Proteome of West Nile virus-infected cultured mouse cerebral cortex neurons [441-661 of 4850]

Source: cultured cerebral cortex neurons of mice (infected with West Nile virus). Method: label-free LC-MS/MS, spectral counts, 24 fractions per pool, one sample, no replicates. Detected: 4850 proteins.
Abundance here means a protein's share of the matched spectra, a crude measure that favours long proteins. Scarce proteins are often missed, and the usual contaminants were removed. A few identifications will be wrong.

441. Uqcrfs1 Cytochrome b-c1 complex subunit Rieske, mitochondrial [Q9CR68] | 0.044%
442. Uso1 General vesicular transport factor p115 [Q9Z1Z0] | 0.044%
443. Ap2a1 AP-2 complex subunit alpha-1 [P17426] | 0.044%
444. Tomm70 Mitochondrial import receptor subunit TOM70 [Q9CZW5] | 0.044%
445. Strap Serine-threonine kinase receptor-associated protein [Q9Z1Z2] | 0.044%
446. Psma7 Proteasome subunit alpha type-7 [Q9Z2U0] | 0.044%
447. Wars1 Tryptophan--tRNA ligase, cytoplasmic [P32921] | 0.044%
448. Marcks Myristoylated alanine-rich C-kinase substrate [P26645] | 0.044%
449. Esd S-formylglutathione hydrolase [Q9R0P3] | 0.044%
450. Tmod2 Tropomodulin-2 [Q9JKK7] | 0.043%
451. Xrn2 5'-3' exoribonuclease 2 [Q9DBR1] | 0.043%
452. Psma1 Proteasome subunit alpha type-1 [Q9R1P4] | 0.043%
453. Pdhb Pyruvate dehydrogenase E1 component subunit beta, mitochondrial [Q9D051] | 0.043%
454. Taldo1 Transaldolase [Q93092] | 0.043%
455. Casp3 Caspase-3 [P70677] | 0.043%
456. Nckap1 Nck-associated protein 1 [P28660] | 0.043%
457. Rbm14 RNA-binding protein 14 [Q8C2Q3] | 0.043%
458. Rpl7a Large ribosomal subunit protein eL8 [P12970] | 0.043%
459. Arf1/Arf3 ADP-ribosylation factor 1 [P84078] | 0.043%
460. Vdac2 Non-selective voltage-gated ion channel VDAC2 [Q60930] | 0.043%
461. Sucla2 Succinate--CoA ligase [ADP-forming] subunit beta, mitochondrial [Q9Z2I9] | 0.043%
462. Arid1a AT-rich interactive domain-containing protein 1A [A2BH40] | 0.043%
463. Sec31a Protein transport protein Sec31A [Q3UPL0] | 0.043%
464. Shtn1 Shootin-1 [Q8K2Q9] | 0.043%
465. Hp1bp3 Heterochromatin protein 1-binding protein 3 [Q3TEA8] | 0.042%
466. Rhoa Transforming protein RhoA [Q9QUI0] | 0.042%
467. Son Protein SON [Q9QX47] | 0.042%
468. Ppm1g Protein phosphatase 1G [Q61074] | 0.042%
469. Gpsm1 G-protein-signaling modulator 1 [Q6IR34] | 0.042%
470. Ina Alpha-internexin [P46660] | 0.042%
471. Elavl3 ELAV-like protein 3 [Q60900] | 0.042%
472. Cat Catalase [P24270] | 0.042%
473. Znf512 Zinc finger protein 512 [Q69Z99] | 0.042%
474. Anapc1 Anaphase-promoting complex subunit 1 [P53995] | 0.042%
475. Cse1l Exportin-2 [Q9ERK4] | 0.042%
476. Nsun2 RNA cytosine C(5)-methyltransferase NSUN2 [Q1HFZ0] | 0.042%
477. Actc1/Acta1 Actin, alpha cardiac muscle 1 [P68033] | 0.042%
478. Flnb Filamin-B [Q80X90] | 0.042%
479. Hnrnpdl Heterogeneous nuclear ribonucleoprotein D-like [Q9Z130] | 0.042%
480. Tln2 Talin-2 [Q71LX4] | 0.041%
481. Thrap3 Thyroid hormone receptor-associated protein 3 [Q569Z6] | 0.041%
482. Hsd17b4 Peroxisomal multifunctional enzyme type 2 [P51660] | 0.041%
483. Nme2 Nucleoside diphosphate kinase B [Q01768] | 0.041%
484. Sf3a1 Splicing factor 3A subunit 1 [Q8K4Z5] | 0.041%
485. Dnpep Aspartyl aminopeptidase [Q9Z2W0] | 0.041%
486. Rab14 Ras-related protein Rab-14 [Q91V41] | 0.041%
487. Hint1 Adenosine 5'-monophosphoramidase HINT1 [P70349] | 0.041%
488. Ppfia2 Liprin-alpha-2 [Q8BSS9] | 0.041%
489. Arhgap35 Rho GTPase-activating protein 35 [Q91YM2] | 0.041%
490. Mthfd1 C-1-tetrahydrofolate synthase, cytoplasmic [Q922D8] | 0.041%
491. Strbp Spermatid perinuclear RNA-binding protein [Q91WM1] | 0.041%
492. Sub1 Activated RNA polymerase II transcriptional coactivator p15 [P11031] | 0.041%
493. G3bp1 Ras GTPase-activating protein-binding protein 1 [P97855] | 0.04%
494. Hdac2 Histone deacetylase 2 [P70288] | 0.04%
495. Nars1 Asparagine--tRNA ligase, cytoplasmic [Q8BP47] | 0.04%
496. Ppp3ca Protein phosphatase 3 catalytic subunit alpha [P63328] | 0.04%
497. Eif2s2 Eukaryotic translation initiation factor 2 subunit 2 [Q99L45] | 0.04%
498. Srrm2 Serine/arginine repetitive matrix protein 2 [Q8BTI8] | 0.04%
499. Cdc42bpb Serine/threonine-protein kinase MRCK beta [Q7TT50] | 0.04%
500. Rnmt mRNA cap guanine-N(7) methyltransferase [Q9D0L8] | 0.04%
501. Tpm3 Tropomyosin alpha-3 chain [P21107] | 0.04%
502. Myl12b Myosin regulatory light chain 12B [Q3THE2] | 0.04%
503. Cyfip2 Cytoplasmic FMR1-interacting protein 2 [Q5SQX6] | 0.04%
504. Psmd11 26S proteasome non-ATPase regulatory subunit 11 [Q8BG32] | 0.04%
505. Arhgdia Rho GDP-dissociation inhibitor 1 [Q99PT1] | 0.04%
506. Acin1 Apoptotic chromatin condensation inducer in the nucleus [Q9JIX8] | 0.04%
507. Rps6 Small ribosomal subunit protein eS6 [P62754] | 0.04%
508. Hdlbp Vigilin [Q8VDJ3] | 0.04%
509. Klc1 Kinesin light chain 1 [O88447] | 0.04%
510. Itsn1 Intersectin-1 [Q9Z0R4] | 0.04%
511. Ctsb Cathepsin B [P10605] | 0.04%
512. Ak1 Adenylate kinase isoenzyme 1 [Q9R0Y5] | 0.04%
513. Ddah1 N(G),N(G)-dimethylarginine dimethylaminohydrolase 1 [Q9CWS0] | 0.04%
514. Kif2a Kinesin-like protein KIF2A [P28740] | 0.04%
515. Psmd6 26S proteasome non-ATPase regulatory subunit 6 [Q99JI4] | 0.039%
516. Farsb Phenylalanine--tRNA ligase beta subunit [Q9WUA2] | 0.039%
517. U2af2 Splicing factor U2AF 65 kDa subunit [P26369] | 0.039%
518. Psmb5 Proteasome subunit beta type-5 [O55234] | 0.039%
519. Por NADPH--cytochrome P450 reductase [P37040] | 0.039%
520. Smarca4 SWI/SNF-related matrix-associated actin-dependent regulator of chromatin subfamily A member 4 [Q3TKT4] | 0.039%
521. Eif2s1 Eukaryotic translation initiation factor 2 subunit 1 [Q6ZWX6] | 0.039%
522. Cul3 Cullin-3 [Q9JLV5] | 0.039%
523. Psmb6 Proteasome subunit beta type-6 [Q60692] | 0.039%
524. Capzb F-actin-capping protein subunit beta [P47757] | 0.039%
525. Psmb1 Proteasome subunit beta type-1 [O09061] | 0.039%
526. Mta1 Metastasis-associated protein MTA1 [Q8K4B0] | 0.039%
527. Rpl10l/Rpl10 Large ribosomal subunit protein uL16-like [P86048] | 0.039%
528. Mycbp2 E3 ubiquitin-protein ligase MYCBP2 [Q7TPH6] | 0.039%
529. Ecpas Proteasome adapter and scaffold protein ECM29 [Q6PDI5] | 0.039%
530. Strn4 Striatin-4 [P58404] | 0.039%
531. Appl1 DCC-interacting protein 13-alpha [Q8K3H0] | 0.039%
532. Kars1 Lysine--tRNA ligase [Q99MN1] | 0.039%
533. Plxna4 Plexin-A4 [Q80UG2] | 0.039%
534. Metap2 Methionine aminopeptidase 2 [O08663] | 0.039%
535. Glyr1 Cytokine-like nuclear factor N-PAC [Q922P9] | 0.039%
536. Usp14 Ubiquitin carboxyl-terminal hydrolase 14 [Q9JMA1] | 0.038%
537. Rcc2 Protein RCC2 [Q8BK67] | 0.038%
538. Atp5if1 ATPase inhibitor, mitochondrial [O35143] | 0.038%
539. Eno2 Gamma-enolase [P17183] | 0.038%
540. Atp6v1h V-type proton ATPase subunit H [Q8BVE3] | 0.038%
541. Park7 Parkinson disease protein 7 homolog [Q99LX0] | 0.038%
542. Edc4 Enhancer of mRNA-decapping protein 4 [Q3UJB9] | 0.038%
543. Ogt UDP-N-acetylglucosamine--peptide N-acetylglucosaminyltransferase 110 kDa subunit [Q8CGY8] | 0.038%
544. Pak2 Serine/threonine-protein kinase PAK 2 [Q8CIN4] | 0.038%
545. Rbm25 RNA-binding protein 25 [B2RY56] | 0.038%
546. Pspc1 Paraspeckle component 1 [Q8R326] | 0.038%
547. Baz1b Tyrosine-protein kinase BAZ1B [Q9Z277] | 0.038%
548. Letm1 Mitochondrial proton/calcium exchanger protein [Q9Z2I0] | 0.038%
549. Nedd4 E3 ubiquitin-protein ligase NEDD4 [P46935] | 0.038%
550. Eif4g2 Eukaryotic translation initiation factor 4 gamma 2 [Q62448] | 0.038%
551. Gpd2 Glycerol-3-phosphate dehydrogenase, mitochondrial [Q64521] | 0.038%
552. Cars1 Cysteine--tRNA ligase, cytoplasmic [Q9ER72] | 0.038%
553. Vbp1 Prefoldin subunit 3 [P61759] | 0.038%
554. Dbnl Drebrin-like protein [Q62418] | 0.038%
555. Arpc2 Actin-related protein 2/3 complex subunit 2 [Q9CVB6] | 0.038%
556. Epm2aip1 EPM2A-interacting protein 1 [Q8VEH5] | 0.038%
557. Cmpk1 UMP-CMP kinase [Q9DBP5] | 0.038%
558. Plaa Phospholipase A-2-activating protein [P27612] | 0.038%
559. C1qbp Complement component 1 Q subcomponent-binding protein, mitochondrial [O35658] | 0.038%
560. Rrbp1 Ribosome-binding protein 1 [Q99PL5] | 0.038%
561. Sugp2 SURP and G-patch domain-containing protein 2 [Q8CH09] | 0.038%
562. Smchd1 Structural maintenance of chromosomes flexible hinge domain-containing protein 1 [Q6P5D8] | 0.038%
563. Lmnb2 Lamin-B2 [P21619] | 0.038%
564. Sfxn1 Sideroflexin-1 [Q99JR1] | 0.038%
565. Ppp2r2a Serine/threonine-protein phosphatase 2A 55 kDa regulatory subunit B alpha isoform [Q6P1F6] | 0.038%
566. Pc Pyruvate carboxylase, mitochondrial [Q05920] | 0.038%
567. Nsfl1c NSFL1 cofactor p47 [Q9CZ44] | 0.037%
568. Mapk1 Mitogen-activated protein kinase 1 [P63085] | 0.037%
569. Cracd Capping protein-inhibiting regulator of actin dynamics [Q5PR69] | 0.037%
570. Sf1 Splicing factor 1 [Q64213] | 0.037%
571. Actr2 Actin-related protein 2 [P61161] | 0.037%
572. Eif3k Eukaryotic translation initiation factor 3 subunit K [Q9DBZ5] | 0.037%
573. Naca Nascent polypeptide-associated complex subunit alpha, muscle-specific form [P70670] | 0.037%
574. Rtn1 Reticulon-1 [Q8K0T0] | 0.037%
575. Myl6 Myosin light polypeptide 6 [Q60605] | 0.037%
576. Dynll2 Dynein light chain 2, cytoplasmic [Q9D0M5] | 0.037%
577. Ap2m1 AP-2 complex subunit mu [P84091] | 0.037%
578. Cbx5 Chromobox protein homolog 5 [Q61686] | 0.037%
579. Cyb5r3 NADH-cytochrome b5 reductase 3 [Q9DCN2] | 0.037%
580. Pcna Proliferating cell nuclear antigen [P17918] | 0.037%
581. Psmb7 Proteasome subunit beta type-7 [P70195] | 0.037%
582. Ddah2 Putative hydrolase DDAH2 [Q99LD8] | 0.037%
583. Mtor Serine/threonine-protein kinase mTOR [Q9JLN9] | 0.037%
584. H1-5 Histone H1.5 [P43276] | 0.037%
585. Apex1 DNA repair nuclease/redox regulator APEX1 [P28352] | 0.037%
586. Atp5f1c ATP synthase F(1) complex subunit gamma, mitochondrial [Q91VR2] | 0.036%
587. Arcn1 Coatomer subunit delta [Q5XJY5] | 0.036%
588. Lrrc59 Leucine-rich repeat-containing protein 59 [Q922Q8] | 0.036%
589. Hmgb3 High mobility group protein B3 [O54879] | 0.036%
590. Ctnnd1 Catenin delta-1 [P30999] | 0.036%
591. Scrn1 Secernin-1 [Q9CZC8] | 0.036%
592. Elp1 Elongator complex protein 1 [Q7TT37] | 0.036%
593. Paics Bifunctional phosphoribosylaminoimidazole carboxylase/phosphoribosylaminoimidazole succinocarboxamide synthetase [Q9DCL9] | 0.036%
594. Ola1 Obg-like ATPase 1 [Q9CZ30] | 0.036%
595. Zfr Zinc finger RNA-binding protein [O88532] | 0.036%
596. G3bp2 Ras GTPase-activating protein-binding protein 2 [P97379] | 0.036%
597. Msn Moesin [P26041] | 0.036%
598. Puf60 Poly(U)-binding-splicing factor PUF60 [Q3UEB3] | 0.036%
599. Polr2b DNA-directed RNA polymerase II subunit RPB2 [Q8CFI7] | 0.036%
600. Ppa1 Inorganic pyrophosphatase [Q9D819] | 0.036%
601. Ube2o (E3-independent) E2 ubiquitin-conjugating enzyme UBE2O [Q6ZPJ3] | 0.036%
602. Map6 Microtubule-associated protein 6 [Q7TSJ2] | 0.036%
603. Btf3 Transcription factor BTF3 [Q64152] | 0.036%
604. Pfas Phosphoribosylformylglycinamidine synthase [Q5SUR0] | 0.036%
605. Clip1 CAP-Gly domain-containing linker protein 1 [Q922J3] | 0.036%
606. Alg2 Alpha-1,3/1,6-mannosyltransferase ALG2 [Q9DBE8] | 0.036%
607. Rpn2 Dolichyl-diphosphooligosaccharide--protein glycosyltransferase subunit 2 [Q9DBG6] | 0.036%
608. Nrdc Nardilysin [Q8BHG1] | 0.036%
609. Ppib Peptidyl-prolyl cis-trans isomerase B [P24369] | 0.036%
610. Eif5b Eukaryotic translation initiation factor 5B [Q05D44] | 0.036%
611. Smarca5 SWI/SNF-related matrix-associated actin-dependent regulator of chromatin subfamily A member 5 [Q91ZW3] | 0.036%
612. Rps18 Small ribosomal subunit protein uS13 [P62270] | 0.036%
613. Cdc37 Hsp90 co-chaperone Cdc37 [Q61081] | 0.036%
614. Syn1 Synapsin-1 [O88935] | 0.036%
615. Tfrc Transferrin receptor protein 1 [Q62351] | 0.035%
616. Fam98b Protein FAM98B [Q80VD1] | 0.035%
617. Ube2l3 Ubiquitin-conjugating enzyme E2 L3 [P68037] | 0.035%
618. Rab2a/Rab2b Ras-related protein Rab-2A [P53994] | 0.035%
619. Stoml2 Stomatin-like protein 2, mitochondrial [Q99JB2] | 0.035%
620. Snrpa1 U2 small nuclear ribonucleoprotein A' [P57784] | 0.035%
621. Copg2 Coatomer subunit gamma-2 [Q9QXK3] | 0.035%
622. Cops4 COP9 signalosome complex subunit 4 [O88544] | 0.035%
623. Arpc1a Actin-related protein 2/3 complex subunit 1A [Q9R0Q6] | 0.035%
624. Hectd1 E3 ubiquitin-protein ligase HECTD1 [Q69ZR2] | 0.035%
625. Rpl6 Large ribosomal subunit protein eL6 [P47911] | 0.035%
626. Septin3 Neuronal-specific septin-3 [Q9Z1S5] | 0.035%
627. Ehd1 EH domain-containing protein 1 [Q9WVK4] | 0.035%
628. Wdr47 WD repeat-containing protein 47 [Q8CGF6] | 0.035%
629. Supt6h Transcription elongation factor SPT6 [Q62383] | 0.035%
630. Tagln3 Transgelin-3 [Q9R1Q8] | 0.035%
631. Bzw2 eIF5-mimic protein 1 [Q91VK1] | 0.034%
632. H1-1 Histone H1.1 [P43275] | 0.034%
633. Arhgef7 Rho guanine nucleotide exchange factor 7 [Q9ES28] | 0.034%
634. Blmh Bleomycin hydrolase [Q8R016] | 0.034%
635. Ddx6 Probable ATP-dependent RNA helicase DDX6 [P54823] | 0.034%
636. Map4k4 Mitogen-activated protein kinase kinase kinase kinase 4 [P97820] | 0.034%
637. Stat1 Signal transducer and activator of transcription 1 [P42225] | 0.034%
638. Usp47 Ubiquitin carboxyl-terminal hydrolase 47 [Q8BY87] | 0.034%
639. Mcm2 DNA replication licensing factor MCM2 [P97310] | 0.034%
640. Aldh1l2 Mitochondrial 10-formyltetrahydrofolate dehydrogenase [Q8K009] | 0.034%
641. Dnajc7 DnaJ homolog subfamily C member 7 [Q9QYI3] | 0.034%
642. Coro1a Coronin-1A [O89053] | 0.034%
643. Cpsf6 Cleavage and polyadenylation specificity factor subunit 6 [Q6NVF9] | 0.034%
644. Rpl8 Large ribosomal subunit protein uL2 [P62918] | 0.034%
645. Rpl17 Large ribosomal subunit protein uL22 [Q9CPR4] | 0.034%
646. Rps5 Small ribosomal subunit protein uS7 [P97461] | 0.034%
647. Stx12 Syntaxin-12 [Q9ER00] | 0.034%
648. Ptbp1 Polypyrimidine tract-binding protein 1 [P17225] | 0.034%
649. Ctbp1 C-terminal-binding protein 1 [O88712] | 0.034%
650. Ndufv1 NADH dehydrogenase [ubiquinone] flavoprotein 1, mitochondrial [Q91YT0] | 0.034%
651. Eif4a2 Eukaryotic initiation factor 4A-II [P10630] | 0.034%
652. Hook3 Protein Hook homolog 3 [Q8BUK6] | 0.033%
653. Ppp1cb Serine/threonine-protein phosphatase PP1-beta catalytic subunit [P62141] | 0.033%
654. Rangap1 Ran GTPase-activating protein 1 [P46061] | 0.033%
655. Arpc3 Actin-related protein 2/3 complex subunit 3 [Q9JM76] | 0.033%
656. Ipo7 Importin-7 [Q9EPL8] | 0.033%
657. Rps11 Small ribosomal subunit protein uS17 [P62281] | 0.033%
658. Ctnnd2 Catenin delta-2 [O35927] | 0.033%
659. Cttn Src substrate cortactin [Q60598] | 0.033%
660. Myo1b Unconventional myosin-Ib [P46735] | 0.033%
661. Snrpd2 Small nuclear ribonucleoprotein Sm D2 [P62317] | 0.033%